## RAVE complex protein Rav1 C-terminal domain-containing protein (PF3D7_0804500) in Plasmodium falciparum

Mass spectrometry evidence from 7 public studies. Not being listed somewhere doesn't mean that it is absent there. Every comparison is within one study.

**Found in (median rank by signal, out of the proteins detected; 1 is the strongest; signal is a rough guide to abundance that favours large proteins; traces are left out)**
- gametocytes [rank 820 of 3300 (2 studies, 670 to 960)]
- cultured cells [rank 1800 of 3800 (2 studies)]
- cultured cells (Plasmodium falciparum with Homo sapiens) [rank 1800 of 2500 (1 study)]
- asexual blood stage (Plasmodium falciparum with Homo sapiens) [rank 2800 of 5900 (1 study)]

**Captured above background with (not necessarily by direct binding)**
- streptavidin pull-downs from Plasmodium falciparum PfPhIL1-BirA-GFP blood-stage parasites vs streptavidin pull-downs from Plasmodium falciparum 3D7 blood-stage parasites | PhIL1-BirA-GFP with biotin vs wild-type 3D7 with biotin | 2.3× (n=2)
- streptavidin pull-downs from schizont-stage Plasmodium falciparum NF54 parasites cultured in human erythrocytes | PfSAMS-GFP-BirA pull-down vs wild-type NF54 control pull-down | quantified only in PfSAMS BioID (n=3)